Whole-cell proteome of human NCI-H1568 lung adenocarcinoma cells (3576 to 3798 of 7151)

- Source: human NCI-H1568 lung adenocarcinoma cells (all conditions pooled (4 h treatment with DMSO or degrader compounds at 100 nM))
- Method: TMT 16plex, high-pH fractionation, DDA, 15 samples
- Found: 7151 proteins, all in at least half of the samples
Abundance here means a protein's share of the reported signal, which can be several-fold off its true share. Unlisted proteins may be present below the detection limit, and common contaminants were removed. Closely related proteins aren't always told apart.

rank	gene	accession	name	amount (ppm)
3576	ASAP1	Q9ULH1	Arf-GAP with SH3 domain, ANK repeat and PH domain-containing protein 1	65
3577	CTSL	P07711	Procathepsin L	65
3578	SPAG7	O75391	Sperm-associated antigen 7	65
3579	CBX8	Q9HC52	Chromobox protein homolog 8	65
3580	MRPL19	P49406	Large ribosomal subunit protein bL19m	65
3581	GDAP2	Q9NXN4	Ganglioside-induced differentiation-associated protein 2	65
3582	SORBS3	O60504	Vinexin	65
3583	MOB1B/MOB1A	Q7L9L4	MOB kinase activator 1B	65
3584	IRAK1	P51617	Interleukin-1 receptor-associated kinase 1	65
3585	NDUFB5	O43674	NADH dehydrogenase [ubiquinone] 1 beta subcomplex subunit 5, mitochondrial	65
3586	CRYBG2	Q8N1P7	Beta/gamma crystallin domain-containing protein 2	65
3587	EGLN1	Q9GZT9	Egl nine homolog 1	65
3588	ZDHHC5	Q9C0B5	Palmitoyltransferase ZDHHC5	65
3589	NHP2	Q9NX24	H/ACA ribonucleoprotein complex subunit 2	65
3590	CWC25	Q9NXE8	Pre-mRNA-splicing factor CWC25 homolog	65
3591	AK4	P27144	Adenylate kinase 4, mitochondrial	65
3592	CHAC2	Q8WUX2	Glutathione-specific gamma-glutamylcyclotransferase 2	65
3593	CAMSAP2	Q08AD1	Calmodulin-regulated spectrin-associated protein 2	65
3594	CTBP2	P56545	C-terminal-binding protein 2	65
3595	CTSC	P53634	Dipeptidyl peptidase 1	65
3596	PTRHD1	Q6GMV3	Putative peptidyl-tRNA hydrolase PTRHD1	65
3597	COG8	Q96MW5	Conserved oligomeric Golgi complex subunit 8	64
3598	CAMK1D	Q8IU85	Calcium/calmodulin-dependent protein kinase type 1D	64
3599	XPO6	Q96QU8	Exportin-6	64
3600	TAF5	Q15542	Transcription initiation factor TFIID subunit 5	64
3601	TMX2	Q9Y320	Thioredoxin-related transmembrane protein 2	64
3602	KLHDC4	Q8TBB5	Kelch domain-containing protein 4	64
3603	LAMP1	P11279	Lysosome-associated membrane glycoprotein 1	64
3604	TOX4	O94842	TOX high mobility group box family member 4	64
3605	GPAA1	O43292	GPI-anchor transamidase component GPAA1	64
3606	IGSF8	Q969P0	Immunoglobulin superfamily member 8	64
3607	ACP2	P11117	Lysosomal acid phosphatase	64
3608	DENND1A	Q8TEH3	DENN domain-containing protein 1A	64
3609	CRIM1	Q9NZV1	Cysteine-rich motor neuron 1 protein	64
3610	THEM6	Q8WUY1	Protein THEM6	64
3611	AGPAT2	O15120	1-acyl-sn-glycerol-3-phosphate acyltransferase beta	64
3612	CCNH	P51946	Cyclin-H	64
3613	BCS1L	Q9Y276	Mitochondrial chaperone BCS1	64
3614	NDUFB6	O95139	NADH dehydrogenase [ubiquinone] 1 beta subcomplex subunit 6	64
3615	RAB27A	P51159	Ras-related protein Rab-27A	64
3616	M6PR	P20645	Cation-dependent mannose-6-phosphate receptor	64
3617	IKBKB	O14920	Inhibitor of nuclear factor kappa-B kinase subunit beta	64
3618	SENP3	Q9H4L4	Sentrin-specific protease 3	64
3619	KIF14	Q15058	Kinesin-like protein KIF14	64
3620	L1CAM	P32004	Neural cell adhesion molecule L1	64
3621	CCDC97	Q96F63	Coiled-coil domain-containing protein 97	64
3622	RPS6KA5	O75582	Ribosomal protein S6 kinase alpha-5	63
3623	DPY19L1	Q2PZI1	Protein C-mannosyl-transferase DPY19L1	63
3624	EXOSC3	Q9NQT5	Exosome complex component RRP40	63
3625	LYPLAL1	Q5VWZ2	Lysophospholipase-like protein 1	63
3626	HIRA	P54198	Protein HIRA	63
3627	DNAJB6	O75190	DnaJ homolog subfamily B member 6	63
3628	BABAM1	Q9NWV8	BRISC and BRCA1-A complex member 1	63
3629	VPS41	P49754	Vacuolar protein sorting-associated protein 41 homolog	63
3630	BUD13	Q9BRD0	BUD13 homolog	63
3631	FAM111B	Q6SJ93	Serine protease FAM111B	63
3632	PLEKHA5	Q9HAU0	Pleckstrin homology domain-containing family A member 5	63
3633	LCMT1	Q9UIC8	Leucine carboxyl methyltransferase 1	63
3634	ZFAND5	O76080	AN1-type zinc finger protein 5	63
3635	RAD1	O60671	Cell cycle checkpoint protein RAD1	63
3636	VRK2	Q86Y07	Serine/threonine-protein kinase VRK2	63
3637	CCNT1	O60563	Cyclin-T1	63
3638	OSMR	Q99650	Oncostatin-M-specific receptor subunit beta	63
3639	CCDC137	Q6PK04	Coiled-coil domain-containing protein 137	63
3640	HGFAC	Q04756	Hepatocyte growth factor activator serine protease	63
3641	ACADSB	P45954	Short/branched chain specific acyl-CoA dehydrogenase, mitochondrial	63
3642	EPN1	Q9Y6I3	Epsin-1	63
3643	TIMM23/TIMM23B	O14925	Mitochondrial import inner membrane translocase subunit Tim23	63
3644	B2M	P61769	Beta-2-microglobulin	63
3645	ARHGEF5/ARHGEF35	Q12774	Rho guanine nucleotide exchange factor 5	63
3646	RPS26/RPS26P11	P62854	Small ribosomal subunit protein eS26	63
3647	TMEM109	Q9BVC6	Voltage-gated monoatomic cation channel TMEM109	63
3648	NSMAF	Q92636	Protein FAN	62
3649	CLTA	P09496	Clathrin light chain A	62
3650	MNAT1	P51948	CDK-activating kinase assembly factor MAT1	62
3651	STX8	Q9UNK0	Syntaxin-8	62
3652	GINS1	Q14691	DNA replication complex GINS protein PSF1	62
3653	NOL7	Q9UMY1	U3 small nucleolar RNA-associated protein NOL7	62
3654	ADAM15	Q13444	Disintegrin and metalloproteinase domain-containing protein 15	62
3655	CD63	P08962	CD63 antigen	62
3656	USP11	P51784	Ubiquitin carboxyl-terminal hydrolase 11	62
3657	EXOSC6	Q5RKV6	Exosome complex component MTR3	62
3658	WDR89	Q96FK6	WD repeat-containing protein 89	62
3659	STXBP1	P61764	Syntaxin-binding protein 1	62
3660	TMEM165	Q9HC07	Putative divalent cation/proton antiporter TMEM165	62
3661	MAU2	Q9Y6X3	MAU2 chromatid cohesion factor homolog	62
3662	CCDC25	Q86WR0	Coiled-coil domain-containing protein 25	62
3663	UQCRH/UQCRHL	P07919	Cytochrome b-c1 complex subunit 6, mitochondrial	62
3664	SMAD4	Q13485	Mothers against decapentaplegic homolog 4	62
3665	DHPS	P49366	Deoxyhypusine synthase	62
3666	RANBP9	Q96S59	Ran-binding protein 9	62
3667	FN3K	Q9H479	Fructosamine-3-kinase	62
3668	CD81	P60033	CD81 antigen	62
3669	MAP1LC3B/MAP1LC3B2/MAP1LC3A	Q9GZQ8	Microtubule-associated protein 1 light chain 3 beta	62
3670	HMGN5	P82970	High mobility group nucleosome-binding domain-containing protein 5	62
3671	UBAC1	Q9BSL1	Ubiquitin-associated domain-containing protein 1	62
3672	UROD	P06132	Uroporphyrinogen decarboxylase	62
3673	DVL3	Q92997	Segment polarity protein dishevelled homolog DVL-3	62
3674	MRPS26	Q9BYN8	Small ribosomal subunit protein mS26	62
3675	STAG1	Q8WVM7	Cohesin subunit SA-1	62
3676	PIN4	Q9Y237	Peptidyl-prolyl cis-trans isomerase NIMA-interacting 4	62
3677	H1-1	Q02539	Histone H1.1	62
3678	FHL1	Q13642	Four and a half LIM domains protein 1	62
3679	MMUT	P22033	Methylmalonyl-CoA mutase, mitochondrial	61
3680	SLC25A17	O43808	Peroxisomal membrane protein PMP34	61
3681	DNAJA3	Q96EY1	DnaJ homolog subfamily A member 3, mitochondrial	61
3682	SYTL1	Q8IYJ3	Synaptotagmin-like protein 1	61
3683	URGCP	Q8TCY9	Up-regulator of cell proliferation	61
3684	LRRC41	Q15345	Leucine-rich repeat-containing protein 41	61
3685	SFRP1	Q8N474	Secreted frizzled-related protein 1	61
3686	TRMT13	Q9NUP7	tRNA:m(4)X modification enzyme TRM13 homolog	61
3687	ICA1	Q05084	Islet cell autoantigen 1	61
3688	SREK1	Q8WXA9	Splicing regulatory glutamine/lysine-rich protein 1	61
3689	ATP6V1G1	O75348	V-type proton ATPase subunit G 1	61
3690	HMCES	Q96FZ2	Abasic site processing protein HMCES	61
3691	USP3	Q9Y6I4	Ubiquitin carboxyl-terminal hydrolase 3	61
3692	GPALPP1	Q8IXQ4	GPALPP motifs-containing protein 1	61
3693	NDUFV2	P19404	NADH dehydrogenase [ubiquinone] flavoprotein 2, mitochondrial	61
3694	KDM2B	Q8NHM5	Lysine-specific demethylase 2B	61
3695	CHMP4C	Q96CF2	Charged multivesicular body protein 4c	61
3696	ACYP1	P07311	Acylphosphatase-1	61
3697	RAPH1	Q70E73	Ras-associated and pleckstrin homology domains-containing protein 1	61
3698	ATP6AP1	Q15904	V-type proton ATPase subunit S1	61
3699	DNAJC5	Q9H3Z4	DnaJ homolog subfamily C member 5	61
3700	RHOB	P62745	Rho-related GTP-binding protein RhoB	61
3701	PEX5	P50542	Peroxisomal targeting signal 1 receptor	61
3702	KIAA2013	Q8IYS2	Uncharacterized protein KIAA2013	61
3703	FUCA1	P04066	Tissue alpha-L-fucosidase	61
3704	CSNK1G1	Q9HCP0	Casein kinase I isoform gamma-1	61
3705	NOPCHAP1	Q8N5I9	NOP protein chaperone 1	61
3706	MAN1A2	O60476	Mannosyl-oligosaccharide 1,2-alpha-mannosidase IB	61
3707	RAD18	Q9NS91	E3 ubiquitin-protein ligase RAD18	61
3708	TPP1	O14773	Tripeptidyl-peptidase 1	61
3709	P3H4	Q92791	Endoplasmic reticulum protein SC65	61
3710	TNPO2	O14787	Transportin-2	61
3711	PEX3	P56589	Peroxisomal biogenesis factor 3	60
3712	GALK1	P51570	Galactokinase	60
3713	SNRPE	P62304	Small nuclear ribonucleoprotein E	60
3714	RAB22A	Q9UL26	Ras-related protein Rab-22A	60
3715	NCKIPSD	Q9NZQ3	NCK-interacting protein with SH3 domain	60
3716	UPK1B	O75841	Uroplakin-1b	60
3717	PRR5-ARHGAP8	B1AHC3	PRR5-ARHGAP8 readthrough	60
3718	POLR3F	Q9H1D9	DNA-directed RNA polymerase III subunit RPC6	60
3719	RABL3	Q5HYI8	Rab-like protein 3	60
3720	ATP5MK	Q96IX5	ATP synthase F(0) complex subunit k, mitochondrial	60
3721	ACP6	Q9NPH0	Lysophosphatidic acid phosphatase type 6	60
3722	PLPP3	O14495	Phospholipid phosphatase 3	60
3723	MAIP1	Q8WWC4	m-AAA protease-interacting protein 1, mitochondrial	60
3724	C9orf78	Q9NZ63	Splicing factor C9orf78	60
3725	CUSTOS	Q96C57	Protein CUSTOS	60
3726	FAM136A	Q96C01	Protein FAM136A	60
3727	TRAPPC10	P48553	Trafficking protein particle complex subunit 10	60
3728	LAMTOR2	Q9Y2Q5	Ragulator complex protein LAMTOR2	60
3729	INTS12	Q96CB8	Integrator complex subunit 12	60
3730	MRPL28	Q13084	Large ribosomal subunit protein bL28m	60
3731	GRAMD4	Q6IC98	GRAM domain-containing protein 4	60
3732	RPF1	Q9H9Y2	Ribosome production factor 1	60
3733	ARL2	P36404	ADP-ribosylation factor-like protein 2	60
3734	BNIP1	Q12981	Vesicle transport protein SEC20	60
3735	CCDC22	O60826	Coiled-coil domain-containing protein 22	60
3736	ASL	P04424	Argininosuccinate lyase	60
3737	CASP6	P55212	Caspase-6	60
3738	CHD3	Q12873	Chromodomain-helicase-DNA-binding protein 3	60
3739	RPIA	P49247	Ribose-5-phosphate isomerase	60
3740	KCTD15	Q96SI1	BTB/POZ domain-containing protein KCTD15	59
3741	DPH1	Q9BZG8	2-(3-amino-3-carboxypropyl)histidine synthase subunit 1	59
3742	PDCD2L	Q9BRP1	Programmed cell death protein 2-like	59
3743	DEGS1	O15121	Sphingolipid delta(4)-desaturase DES1	59
3744	PTRH2	Q9Y3E5	Peptidyl-tRNA hydrolase 2, mitochondrial	59
3745	TMEM245	Q9H330	Transmembrane protein 245	59
3746	AIF1L	Q9BQI0	Allograft inflammatory factor 1-like	59
3747	PON2	Q15165	Serum paraoxonase/arylesterase 2	59
3748	CGGBP1	Q9UFW8	CGG triplet repeat-binding protein 1	59
3749	PTPRJ	Q12913	Receptor-type tyrosine-protein phosphatase eta	59
3750	RMND5A	Q9H871	E3 ubiquitin-protein transferase RMND5A	59
3751	CPNE2	Q96FN4	Copine-2	59
3752	USP40	Q9NVE5	Ubiquitin carboxyl-terminal hydrolase 40	59
3753	MAPT	P10636	Microtubule-associated protein tau	59
3754	EML1	O00423	Echinoderm microtubule-associated protein-like 1	59
3755	RTN4IP1	Q8WWV3	NAD(P)H oxidoreductase RTN4IP1, mitochondrial	59
3756	PHF20L1	A8MW92	PHD finger protein 20-like protein 1	59
3757	DOCK6	Q96HP0	Dedicator of cytokinesis protein 6	59
3758	PSMG4	Q5JS54	Proteasome assembly chaperone 4	59
3759	GPATCH11	Q8N954	G patch domain-containing protein 11	59
3760	SLC12A7	Q9Y666	Solute carrier family 12 member 7	59
3761	USP4	Q13107	Ubiquitin carboxyl-terminal hydrolase 4	59
3762	GUK1	Q16774	Guanylate kinase	59
3763	EHHADH	Q08426	Peroxisomal bifunctional enzyme	59
3764	BABAM2	Q9NXR7	BRISC and BRCA1-A complex member 2	59
3765	PSMB6	P28072	Proteasome subunit beta type-6	59
3766	COPS8	Q99627	COP9 signalosome complex subunit 8	59
3767	SRA1	Q9HD15	Steroid receptor RNA activator 1	59
3768	GNA13	Q14344	Guanine nucleotide-binding protein subunit alpha-13	58
3769	TXNL4A	P83876	Thioredoxin-like protein 4A	58
3770	MRPL49	Q13405	Large ribosomal subunit protein mL49	58
3771	DPH2	Q9BQC3	2-(3-amino-3-carboxypropyl)histidine synthase subunit 2	58
3772	NCOA2	Q15596	Nuclear receptor coactivator 2	58
3773	CROCC	Q5TZA2	Rootletin	58
3774	MRPL21	Q7Z2W9	Large ribosomal subunit protein bL21m	58
3775	METTL1	Q9UBP6	tRNA (guanine-N(7)-)-methyltransferase	58
3776	IMP3	Q9NV31	U3 small nucleolar ribonucleoprotein protein IMP3	58
3777	TNFAIP2	Q03169	Tumor necrosis factor alpha-induced protein 2	58
3778	WBP4	O75554	WW domain-binding protein 4	58
3779	MPZL2	O60487	Myelin protein zero-like protein 2	58
3780	TM9SF1	O15321	Transmembrane 9 superfamily member 1	58
3781	DPYD	Q12882	Dihydropyrimidine dehydrogenase [NADP(+)]	58
3782	SAAL1	J3KND1	Protein SAAL1	58
3783	RECQL5	O94762	ATP-dependent DNA helicase Q5	58
3784	CADM1	Q9BY67	Cell adhesion molecule 1	58
3785	CPE	P16870	Carboxypeptidase E	58
3786	PINX1	Q96BK5	PIN2/TERF1-interacting telomerase inhibitor 1	58
3787	MAFK	O60675	Transcription factor MafK	58
3788	NUP42	O15504	Nucleoporin NUP42	58
3789	NOB1	Q9ULX3	RNA-binding protein NOB1	58
3790	NPC1	O15118	NPC intracellular cholesterol transporter 1	58
3791	APIP	Q96GX9	Methylthioribulose-1-phosphate dehydratase	58
3792	NGDN	Q8NEJ9	Neuroguidin	58
3793	HDAC4	P56524	Histone deacetylase 4	58
3794	SRBD1	Q8N5C6	S1 RNA-binding domain-containing protein 1	58
3795	SYF2	O95926	Pre-mRNA-splicing factor SYF2	58
3796	TGS1	Q96RS0	Trimethylguanosine synthase	58
3797	SLC30A7	Q8NEW0	Zinc transporter 7	58
3798	NIT1	Q86X76	Deaminated glutathione amidase	58